== NACAD (NAC alpha domain containing), Macaca fascicularis ==

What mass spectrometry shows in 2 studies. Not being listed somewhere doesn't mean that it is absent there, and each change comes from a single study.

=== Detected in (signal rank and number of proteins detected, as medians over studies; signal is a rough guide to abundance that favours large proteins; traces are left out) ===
- spinal cord | no. 2500 of 5200 (1 study)
- cerebral cortex | no. 3400 of 5300 (1 study)

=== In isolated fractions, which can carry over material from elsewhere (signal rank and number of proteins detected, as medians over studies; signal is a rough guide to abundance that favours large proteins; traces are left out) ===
- cerebral cortex, synaptosomes | no. 1700 of 7900 (1 study)